# LOC100814878 – Zinc finger ZPR1-type domain-containing protein in Glycine max

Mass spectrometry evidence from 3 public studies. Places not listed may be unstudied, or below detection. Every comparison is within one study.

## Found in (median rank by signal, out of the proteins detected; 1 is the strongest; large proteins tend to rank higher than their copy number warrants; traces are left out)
- root  rank 1900 of 5500 (1 study)
- alternative protein food  rank 2700 of 4300 (1 study)
- leaf  rank 4100 of 7200 (1 study)

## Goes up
- flooding (2 days) vs non-flooded, in mutant line [roots including hypocotyl of 4-day-old soybean seedlings, flooding-tolerant mutant line]: 1.5× (n=3)